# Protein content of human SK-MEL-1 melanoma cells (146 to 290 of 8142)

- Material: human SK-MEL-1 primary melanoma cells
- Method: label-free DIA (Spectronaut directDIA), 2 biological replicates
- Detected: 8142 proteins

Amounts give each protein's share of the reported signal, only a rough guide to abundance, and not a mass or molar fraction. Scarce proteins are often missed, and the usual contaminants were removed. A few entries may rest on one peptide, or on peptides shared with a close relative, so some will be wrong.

| gene name | name | share (%) |
| --- | --- | --- |
| COX5A | Cytochrome c oxidase subunit 5A, mitochondrial | 0.099 |
| RACK1 | Small ribosomal subunit protein RACK1 | 0.098 |
| KHSRP | Far upstream element-binding protein 2 | 0.098 |
| RPL13A | Large ribosomal subunit protein uL13 | 0.098 |
| RAB7A | Ras-related protein Rab-7a | 0.097 |
| TRIM28 | Transcription intermediary factor 1-beta | 0.097 |
| DES | Desmin | 0.097 |
| RPL13 | Large ribosomal subunit protein eL13 | 0.096 |
| RPL27A | Large ribosomal subunit protein uL15 | 0.096 |
| RPS8 | Small ribosomal subunit protein eS8 | 0.096 |
| PTBP1 | Polypyrimidine tract-binding protein 1 | 0.096 |
| H3-3A | Histone H3.3 | 0.096 |
| SET | Protein SET | 0.095 |
| ANP32A | Acidic leucine-rich nuclear phosphoprotein 32 family member A | 0.095 |
| RPS18 | Small ribosomal subunit protein uS13 | 0.094 |
| RPS12 | Small ribosomal subunit protein eS12 | 0.094 |
| ATP1A1 | Sodium/potassium-transporting ATPase subunit alpha-1 | 0.094 |
| LMNA | Prelamin-A/C | 0.094 |
| CCT3 | T-complex protein 1 subunit gamma | 0.094 |
| TIGAR | Fructose-2,6-bisphosphatase TIGAR | 0.093 |
| FABP3 | Fatty acid-binding protein, heart | 0.093 |
| CSTB | Cystatin-B | 0.092 |
| HSPA4 | Heat shock 70 kDa protein 4 | 0.092 |
| ACOT7 | Cytosolic acyl coenzyme A thioester hydrolase | 0.091 |
| RPSA | Small ribosomal subunit protein uS2 | 0.091 |
| SRSF3 | Serine/arginine-rich splicing factor 3 | 0.091 |
| DBI | Acyl-CoA-binding protein | 0.091 |
| RPL7A | Large ribosomal subunit protein eL8 | 0.09 |
| GDI2 | Rab GDP dissociation inhibitor beta | 0.09 |
| RPS7 | Small ribosomal subunit protein eS7 | 0.089 |
| XRCC5 | X-ray repair cross-complementing protein 5 | 0.089 |
| HNRNPDL | Heterogeneous nuclear ribonucleoprotein D-like | 0.088 |
| RAC1 | Ras-related C3 botulinum toxin substrate 1 | 0.088 |
| EIF5A | Eukaryotic translation initiation factor 5A-1 | 0.087 |
| TPD52L2 | Tumor protein D54 | 0.087 |
| TSFM | Elongation factor Ts, mitochondrial | 0.087 |
| UBE2L3 | Ubiquitin-conjugating enzyme E2 L3 | 0.086 |
| CCT8 | T-complex protein 1 subunit theta | 0.086 |
| MSN | Moesin | 0.086 |
| RPLP0 | Large ribosomal subunit protein uL10 | 0.086 |
| XRCC6 | X-ray repair cross-complementing protein 6 | 0.086 |
| CCT4 | T-complex protein 1 subunit delta | 0.085 |
| CCT2 | T-complex protein 1 subunit beta | 0.085 |
| NAP1L4 | Nucleosome assembly protein 1-like 4 | 0.084 |
| RPL6 | Large ribosomal subunit protein eL6 | 0.084 |
| YWHAG | 14-3-3 protein gamma | 0.084 |
| PPIB | Peptidyl-prolyl cis-trans isomerase B | 0.084 |
| DDX39B | Spliceosome RNA helicase DDX39B | 0.083 |
| C1QBP | Complement component 1 Q subcomponent-binding protein, mitochondrial | 0.083 |
| HNRNPA3 | Heterogeneous nuclear ribonucleoprotein A3 | 0.083 |
| RPL35 | Large ribosomal subunit protein uL29 | 0.083 |
| SNRPA | U1 small nuclear ribonucleoprotein A | 0.082 |
| RPS3 | Small ribosomal subunit protein uS3 | 0.082 |
| YBX1 | Y-box-binding protein 1 | 0.082 |
| TPM4 | Tropomyosin alpha-4 chain | 0.082 |
| TUFM | Elongation factor Tu, mitochondrial | 0.081 |
| P4HB | Protein disulfide-isomerase | 0.081 |
| YWHAQ | 14-3-3 protein theta | 0.081 |
| HSP90AA1 | Heat shock protein HSP 90-alpha | 0.08 |
| PSMA7 | Proteasome subunit alpha type-7 | 0.08 |
| HADHB | Trifunctional enzyme subunit beta, mitochondrial | 0.079 |
| RNH1 | Ribonuclease inhibitor | 0.079 |
| GANAB | Neutral alpha-glucosidase AB | 0.079 |
| TMSB10 | Thymosin beta-10 | 0.078 |
| MACROH2A1 | Core histone macro-H2A.1 | 0.078 |
| UBA1 | Ubiquitin-like modifier-activating enzyme 1 | 0.078 |
| RPL11 | Large ribosomal subunit protein uL5 | 0.078 |
| SUB1 | Activated RNA polymerase II transcriptional coactivator p15 | 0.078 |
| ATIC | Bifunctional purine biosynthesis protein ATIC | 0.077 |
| RHOA | Transforming protein RhoA | 0.077 |
| HINT1 | Adenosine 5'-monophosphoramidase HINT1 | 0.076 |
| PDHA1 | Pyruvate dehydrogenase E1 component subunit alpha, somatic form, mitochondrial | 0.076 |
| BUB1 | Mitotic checkpoint serine/threonine-protein kinase BUB1 | 0.075 |
| PRDX3 | Thioredoxin-dependent peroxide reductase, mitochondrial | 0.075 |
| RAB11B | Ras-related protein Rab-11B | 0.075 |
| RPS13 | Small ribosomal subunit protein uS15 | 0.074 |
| PABPC1 | Polyadenylate-binding protein 1 | 0.074 |
| IDH2 | Isocitrate dehydrogenase [NADP], mitochondrial | 0.074 |
| VCP | Transitional endoplasmic reticulum ATPase | 0.074 |
| RPS19 | Small ribosomal subunit protein eS19 | 0.074 |
| RPS3A | Small ribosomal subunit protein eS1 | 0.074 |
| RPS6 | Small ribosomal subunit protein eS6 | 0.074 |
| RPS28 | Small ribosomal subunit protein eS28 | 0.074 |
| NQO1 | NAD(P)H dehydrogenase [quinone] 1 | 0.074 |
| DHX9 | ATP-dependent RNA helicase A | 0.073 |
| TBCA | Tubulin-specific chaperone A | 0.073 |
| ATP5MG | ATP synthase F(0) complex subunit g, mitochondrial | 0.073 |
| RPS2 | Small ribosomal subunit protein uS5 | 0.072 |
| RALY | RNA-binding protein Raly | 0.072 |
| ARF1 | ADP-ribosylation factor 1 | 0.071 |
| TPM3 | Tropomyosin alpha-3 chain | 0.071 |
| RPS4Y1 | Small ribosomal subunit protein eS4, Y isoform 1 | 0.071 |
| VARS1 | Valine--tRNA ligase | 0.071 |
| HSPA5 | Endoplasmic reticulum chaperone BiP | 0.071 |
| ORC1 | Origin recognition complex subunit 1 | 0.07 |
| EIF4H | Eukaryotic translation initiation factor 4H | 0.07 |
| UBE2V1 | Ubiquitin-conjugating enzyme E2 variant 1 | 0.07 |
| PGD | 6-phosphogluconate dehydrogenase, decarboxylating | 0.07 |
| DUT | Deoxyuridine 5'-triphosphate nucleotidohydrolase, mitochondrial | 0.069 |
| MATR3 | Matrin-3 | 0.069 |
| RPL22 | Large ribosomal subunit protein eL22 | 0.069 |
| RTN4 | Reticulon-4 | 0.069 |
| RPL27 | Large ribosomal subunit protein eL27 | 0.068 |
| SKP1 | S-phase kinase-associated protein 1 | 0.068 |
| MAPRE1 | Microtubule-associated protein RP/EB family member 1 | 0.068 |
| CCT5 | T-complex protein 1 subunit epsilon | 0.068 |
| PSME1 | Proteasome activator complex subunit 1 | 0.068 |
| RPL18 | Large ribosomal subunit protein eL18 | 0.068 |
| RPL7 | Large ribosomal subunit protein uL30 | 0.068 |
| KIF5B | Kinesin-1 heavy chain | 0.068 |
| RANBP1 | Ran-specific GTPase-activating protein | 0.068 |
| RPL3 | Large ribosomal subunit protein uL3 | 0.067 |
| PTGES3 | Prostaglandin E synthase 3 | 0.067 |
| PRDX6 | Peroxiredoxin-6 | 0.067 |
| ANKHD1 | Ankyrin repeat and KH domain-containing protein 1 | 0.067 |
| CCT7 | T-complex protein 1 subunit eta | 0.067 |
| TUBA3C/TUBA3D | Tubulin alpha-3C chain | 0.067 |
| TAF15 | TATA-binding protein-associated factor 2N | 0.066 |
| ASAH1 | Acid ceramidase | 0.066 |
| ACLY | ATP-citrate synthase | 0.065 |
| COX7A2 | Cytochrome c oxidase subunit 7A2, mitochondrial | 0.065 |
| EFTUD2 | 116 kDa U5 small nuclear ribonucleoprotein component | 0.065 |
| STX7 | Syntaxin-7 | 0.064 |
| ILF3 | Interleukin enhancer-binding factor 3 | 0.064 |
| RPL15 | Large ribosomal subunit protein eL15 | 0.063 |
| RPS20 | Small ribosomal subunit protein uS10 | 0.063 |
| ANXA6 | Annexin A6 | 0.063 |
| MTPN | Myotrophin | 0.063 |
| MCM3 | DNA replication licensing factor MCM3 | 0.063 |
| MAN2C1 | Alpha-mannosidase 2C1 | 0.063 |
| HADHA | Trifunctional enzyme subunit alpha, mitochondrial | 0.062 |
| PDIA4 | Protein disulfide-isomerase A4 | 0.062 |
| GOT1 | Aspartate aminotransferase, cytoplasmic | 0.062 |
| PACSIN2 | Protein kinase C and casein kinase substrate in neurons protein 2 | 0.062 |
| ATP5F1C | ATP synthase F(1) complex subunit gamma, mitochondrial | 0.061 |
| PSMA1 | Proteasome subunit alpha type-1 | 0.061 |
| EIF2S1 | Eukaryotic translation initiation factor 2 subunit 1 | 0.061 |
| CCT6A | T-complex protein 1 subunit zeta | 0.061 |
| ARHGAP1 | Rho GTPase-activating protein 1 | 0.061 |
| DPYSL5 | Dihydropyrimidinase-related protein 5 | 0.061 |
| TUBAL3 | Tubulin alpha chain-like 3 | 0.06 |
| NACA | Nascent polypeptide-associated complex subunit alpha, muscle-specific form | 0.06 |
| RPL36 | Large ribosomal subunit protein eL36 | 0.06 |
| ILF2 | Interleukin enhancer-binding factor 2 | 0.06 |
| ADRM1 | Proteasomal ubiquitin receptor ADRM1 | 0.06 |